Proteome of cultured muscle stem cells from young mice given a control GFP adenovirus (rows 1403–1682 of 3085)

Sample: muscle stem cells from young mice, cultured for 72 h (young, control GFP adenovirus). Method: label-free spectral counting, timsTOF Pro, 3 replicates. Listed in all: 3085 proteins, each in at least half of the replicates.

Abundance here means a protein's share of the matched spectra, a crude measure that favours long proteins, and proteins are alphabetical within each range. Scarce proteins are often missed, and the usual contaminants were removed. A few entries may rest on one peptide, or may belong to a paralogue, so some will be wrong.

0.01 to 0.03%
gene	name
Aarsd1	Alanyl-tRNA editing protein Aarsd1
Abcb7	Iron-sulfur clusters transporter ABCB7, mitochondrial
Abcc1	Multidrug resistance-associated protein 1
Abi1	Abl interactor 1
Acin1	Apoptotic chromatin condensation inducer in the nucleus
Acot2	Acyl-coenzyme A thioesterase 2, mitochondrial
Acot7	Cytosolic acyl coenzyme A thioester hydrolase
Actr1a/Actr1b	Alpha-centractin
Actr2	Actin-related protein 2
Adgre5	Adhesion G protein-coupled receptor E5
Afg3l2	Mitochondrial inner membrane m-AAA protease component AFG3L2
Agfg1	Arf-GAP domain and FG repeat-containing protein 1
Ago2	Protein argonaute-2
Alad	Delta-aminolevulinic acid dehydratase
Aldh4a1	Delta-1-pyrroline-5-carboxylate dehydrogenase, mitochondrial
Alg2	Alpha-1,3/1,6-mannosyltransferase ALG2
Anapc1	Anaphase-promoting complex subunit 1
Anapc5	Anaphase-promoting complex subunit 5
Anp32b	Acidic leucine-rich nuclear phosphoprotein 32 family member B
Aoc3/Aoc2	Amine oxidase [copper-containing] 3
Ap1g1	AP-1 complex subunit gamma-1
Apeh	Acylamino-acid-releasing enzyme
Apobec2	C->U-editing enzyme APOBEC-2
Apool	MICOS complex subunit Mic27
App	Amyloid-beta precursor protein
Arl3	ADP-ribosylation factor-like protein 3
Ate1	Arginyl-tRNA--protein transferase 1
Atg4b	Cysteine protease ATG4B
Atp5f1c	ATP synthase F(1) complex subunit gamma, mitochondrial
Atp5pb	ATP synthase peripheral stalk subunit b, mitochondrial
Atrn	Attractin
Bag5	BAG family molecular chaperone regulator 5
Bccip	BRCA2 and CDKN1A-interacting protein
Blvrb	Flavin reductase (NADPH)
Bsg	Basigin
Bysl	Bystin
Bzw2	eIF5-mimic protein 1
Camk2g	Calcium/calmodulin-dependent protein kinase type II subunit gamma
Casq1	Calsequestrin-1
Cav1	Caveolin-1
Ccar2	Cell cycle and apoptosis regulator protein 2
Ccdc124	Coiled-coil domain-containing protein 124
Ccdc25	Coiled-coil domain-containing protein 25
Cd44	CD44 antigen
Cdc73	Parafibromin
Cdh15	Cadherin-15
Cdk2	Cyclin-dependent kinase 2
Celf1	CUGBP Elav-like family member 1
Cers2	Ceramide synthase 2
Ces1/Ces1f	Liver carboxylesterase 1
Chmp5	Charged multivesicular body protein 5
Chtop	Chromatin target of PRMT1 protein
Ciapin1	Anamorsin
Cisd1	CDGSH iron-sulfur domain-containing protein 1
Clns1a	Methylosome subunit pICln
Clpp	ATP-dependent Clp protease proteolytic subunit, mitochondrial
Cnot3	CCR4-NOT transcription complex subunit 3
Cnpy2	Protein canopy homolog 2
Commd9	COMM domain-containing protein 9
Comt	Catechol O-methyltransferase
Coro6	Coronin-6
Cpne3	Copine-3
Cpsf2	Cleavage and polyadenylation specificity factor subunit 2
Cpsf6	Cleavage and polyadenylation specificity factor subunit 6
Crk	Adapter molecule crk
Ctbp1	C-terminal-binding protein 1
Cul4a	Cullin-4A
Cul4b	Cullin-4B
Cyb5a	Cytochrome b5
Cyb5r1	NADH-cytochrome b5 reductase 1
Czib	CXXC motif containing zinc binding protein
Dcaf7	DDB1- and CUL4-associated factor 7
Dcakd	Dephospho-CoA kinase domain-containing protein
Ddx19a	ATP-dependent RNA helicase DDX19A
Ddx56	Probable ATP-dependent RNA helicase DDX56
Decr1	2,4-dienoyl-CoA reductase [(3E)-enoyl-CoA-producing], mitochondrial
Denr	Density-regulated protein
Dhx36	ATP-dependent DNA/RNA helicase DHX36
Dis3	Exosome complex exonuclease RRP44
Dnaaf5	Dynein axonemal assembly factor 5
Dnajc2	DnaJ homolog subfamily C member 2
Dnajc25	DnaJ homolog subfamily C member 25
Dnajc3	DnaJ homolog subfamily C member 3
Dnajc5	DnaJ homolog subfamily C member 5
Dpysl3	Dihydropyrimidinase-related protein 3
Dynlrb1	Dynein light chain roadblock-type 1
Dynlt1	Dynein light chain Tctex-type 1
Ecd	Protein ecdysoneless homolog
Efhd2	EF-hand domain-containing protein D2
Egfr	Epidermal growth factor receptor
Eif2b4	Translation initiation factor eIF2B subunit delta
Eif4g3	Eukaryotic translation initiation factor 4 gamma 3
Elovl1	Very long chain fatty acid elongase 1
Emc2	ER membrane protein complex subunit 2
Emc3	ER membrane protein complex subunit 3
Ephx1	Epoxide hydrolase 1
Ergic1	Endoplasmic reticulum-Golgi intermediate compartment protein 1
Esyt2	Extended synaptotagmin-2
Exoc4	Exocyst complex component 4
Fabp5	Fatty acid-binding protein 5
Fads3	Fatty acid desaturase 3
Flii	Protein flightless-1 homolog
Fmr1	Fragile X messenger ribonucleoprotein 1
Fnta	Protein farnesyltransferase/geranylgeranyltransferase type-1 subunit alpha
Fth1	Ferritin heavy chain
Fyttd1	UAP56-interacting factor
Gar1	H/ACA ribonucleoprotein complex subunit 1
Gatad2b	Transcriptional repressor p66-beta
Gbe1	1,4-alpha-glucan-branching enzyme
Gclc	Glutamate--cysteine ligase catalytic subunit
Gclm	Glutamate--cysteine ligase regulatory subunit
Gnb1	Guanine nucleotide-binding protein G(I)/G(S)/G(T) subunit beta-1
Golga5	Golgin subfamily A member 5
Golph3	Golgi phosphoprotein 3
Gpd1l	Glycerol-3-phosphate dehydrogenase 1-like protein
Gsk3b	Glycogen synthase kinase-3 beta
Gsr	Glutathione reductase, mitochondrial
Gss	Glutathione synthetase
Gstm5	Glutathione S-transferase Mu 5
H1-3	Histone H1.3
H2ax	Histone H2AX
Hadh	Hydroxyacyl-coenzyme A dehydrogenase, mitochondrial
Hdgfl2/Hdgfl3	Hepatoma-derived growth factor-related protein 2
Hgs	Hepatocyte growth factor-regulated tyrosine kinase substrate
Hmox2	Heme oxygenase 2
Hsd17b7	3-keto-steroid reductase/17-beta-hydroxysteroid dehydrogenase 7
Hspa13	Heat shock 70 kDa protein 13
Hspa14	Heat shock 70 kDa protein 14
Impact	Protein IMPACT
Impdh1	Inosine-5'-monophosphate dehydrogenase 1
Ipo4	Importin-4
Irf3	Interferon regulatory factor 3
Isoc1	Isochorismatase domain-containing protein 1
Ist1	IST1 homolog
Itm2b	Integral membrane protein 2B
Itsn2	Intersectin-2
Kgd4	Alpha-ketoglutarate dehydrogenase component 4
Kif15	Kinesin-like protein KIF15
Kif1b	Kinesin-like protein KIF1B
Krr1	KRR1 small subunit processome component homolog
Lamtor5	Ragulator complex protein LAMTOR5
Lbr	Delta(14)-sterol reductase LBR
Lig1	DNA ligase 1
Lrrn1	Leucine-rich repeat neuronal protein 1
Map1lc3b	Microtubule-associated protein 1 light chain 3 beta
Map1s	Microtubule-associated protein 1S
Mat2b	Methionine adenosyltransferase 2 subunit beta
Mcu	Calcium uniporter protein, mitochondrial
Mdp1	Magnesium-dependent phosphatase 1
Mesd	LRP chaperone MESD
Mpz	Myelin protein P0
Mrpl10	Large ribosomal subunit protein uL10m
Mrpl40	Large ribosomal subunit protein mL40
Mrps31	Small ribosomal subunit protein mS31
Mrps34	Small ribosomal subunit protein mS34
Mrto4	mRNA turnover protein 4 homolog
Mtmr2	Phosphatidylinositol-3,5-bisphosphate 3-phosphatase MTMR2
Myef2	Myelin expression factor 2
Myg1	MYG1 exonuclease
Myo1b	Unconventional myosin-Ib
Naa50	N-alpha-acetyltransferase 50
Nck1	SH2/SH3 adapter protein Nck1
Ncstn	Nicastrin
Ngdn	Neuroguidin
Nip7	60S ribosome subunit biogenesis protein NIP7 homolog
Noc3l	Nucleolar complex protein 3 homolog
Nsf	Vesicle-fusing ATPase
Nub1	NEDD8 ultimate buster 1
Nudt21	Cleavage and polyadenylation specificity factor subunit 5
Nup37	Nucleoporin Nup37
Ogfr	Opioid growth factor receptor
Otub1	Ubiquitin thioesterase OTUB1
Park7	Parkinson disease protein 7 homolog
Pcna	Proliferating cell nuclear antigen
Pdcd6	Programmed cell death protein 6
Pepd	Xaa-Pro dipeptidase
Pfdn2	Prefoldin subunit 2
Pfdn6	Prefoldin subunit 6
Pfkp	ATP-dependent 6-phosphofructokinase, platelet type
Pgls	6-phosphogluconolactonase
Phpt1	14 kDa phosphohistidine phosphatase
Pip4k2b	Phosphatidylinositol 5-phosphate 4-kinase type-2 beta
Plpbp	Pyridoxal phosphate homeostasis protein
Pno1	RNA-binding protein PNO1
Poldip2	Polymerase delta-interacting protein 2
Poldip3	Polymerase delta-interacting protein 3
Polr1c	DNA-directed RNA polymerases I and III subunit RPAC1
Polr2i	DNA-directed RNA polymerase II subunit RPB9
Ppie	Peptidyl-prolyl cis-trans isomerase E
Ppp1r12b	Protein phosphatase 1 regulatory subunit 12B
Ppp1r14b	Protein phosphatase 1 regulatory subunit 14B
Prdx4	Peroxiredoxin-4
Prg4	Proteoglycan 4
Prpf4	U4/U6 small nuclear ribonucleoprotein Prp4
Prpsap1	Phosphoribosyl pyrophosphate synthase-associated protein 1
Psmb2	Proteasome subunit beta type-2
Psmd4	26S proteasome non-ATPase regulatory subunit 4
Ptgr2	Prostaglandin reductase 2
Ptk7	Inactive tyrosine-protein kinase 7
Pum1	Pumilio homolog 1
Q5EBG8	Uncharacterized protein C1orf50 homolog
Rab10	Ras-related protein Rab-10
Rab35	Ras-related protein Rab-35
Rab5b	Ras-related protein Rab-5B
Rab6a	Ras-related protein Rab-6A
Rab8a	Ras-related protein Rab-8A
Rbm10	RNA-binding protein 10
Rbm38	RNA-binding protein 38
Rexo2	Oligoribonuclease, mitochondrial
Rpl18a	Large ribosomal subunit protein eL20
Rpl22l1	Ribosomal protein eL22-like 1
Rpl28	Large ribosomal subunit protein eL28
Rps11	Small ribosomal subunit protein uS17
Rps26	Small ribosomal subunit protein eS26
Rrad	GTP-binding protein RAD
Rwdd1	RWD domain-containing protein 1
S100a6	Protein S100-A6
Sdf2	Stromal cell-derived factor 2
Sec16a	Protein transport protein Sec16A
Serpinf1	Pigment epithelium-derived factor
Setd7	Histone-lysine N-methyltransferase SETD7
Sgta	Small glutamine-rich tetratricopeptide repeat-containing protein alpha
Sh3gl1	Endophilin-A2
Slc16a1	Monocarboxylate transporter 1
Slc4a7	Sodium bicarbonate cotransporter 3
Smarcd3	SWI/SNF-related matrix-associated actin-dependent regulator of chromatin subfamily D member 3
Smtn	Smoothelin
Snap47	Synaptosomal-associated protein 47
Snrpd1	Small nuclear ribonucleoprotein Sm D1
Snrpe	Small nuclear ribonucleoprotein E
Snrpf	Small nuclear ribonucleoprotein F
Snu13	NHP2-like protein 1
Snx2	Sorting nexin-2
Sod2	Superoxide dismutase [Mn], mitochondrial
Srsf2	Serine/arginine-rich splicing factor 2
Srsf7	Serine/arginine-rich splicing factor 7
Ssbp1	Single-stranded DNA-binding protein, mitochondrial
St8sia2	Alpha-2,8-sialyltransferase 8B
Stat1	Signal transducer and activator of transcription 1
Stat3	Signal transducer and activator of transcription 3
Stk24	Serine/threonine-protein kinase 24
Suclg1	Succinate--CoA ligase [ADP/GDP-forming] subunit alpha, mitochondrial
Syap1	Synapse-associated protein 1
Tbrg4	FAST kinase domain-containing protein 4
Tcaf2	TRPM8 channel-associated factor 2
Tcea1	Transcription elongation factor A protein 1
Tm9sf3	Transmembrane 9 superfamily member 3
Tm9sf4	Transmembrane 9 superfamily member 4
Tnnc2	Troponin C, skeletal muscle
Tnpo3	Transportin-3
Tns3	Tensin-3
Tpm3	Tropomyosin alpha-3 chain
Tppp3	Tubulin polymerization-promoting protein family member 3
Tra2b	Transformer-2 protein homolog beta
Trim54	Tripartite motif-containing protein 54
Trmt5	tRNA (guanine(37)-N(1))-methyltransferase
Trmt6	tRNA (adenine(58)-N(1))-methyltransferase non-catalytic subunit TRM6
Tsn	Translin
Tsnax	Translin-associated protein X
Tubg1/Tubg2	Tubulin gamma-1 chain
Uap1	UDP-N-acetylhexosamine pyrophosphorylase
Ube2m	NEDD8-conjugating enzyme Ubc12
Ubr3	E3 ubiquitin-protein ligase UBR3
Ufl1	E3 UFM1-protein ligase 1
Ugdh	UDP-glucose 6-dehydrogenase
Umps	Uridine 5'-monophosphate synthase
Uqcrq	Cytochrome b-c1 complex subunit 8
Utp14a	U3 small nucleolar RNA-associated protein 14 homolog A
Vps29	Vacuolar protein sorting-associated protein 29
Vps35l	VPS35 endosomal protein-sorting factor-like
Vps37b	Vacuolar protein sorting-associated protein 37B
Vwa8	von Willebrand factor A domain-containing protein 8
Washc2	WASH complex subunit 2
Washc4	WASH complex subunit 4
Wdr26	WD repeat-containing protein 26
Wnk1	Serine/threonine-protein kinase WNK1
Xab2	Pre-mRNA-splicing factor SYF1
Zfr	Zinc finger RNA-binding protein
Znf568	Zinc finger protein 568
Znf638	Zinc finger protein 638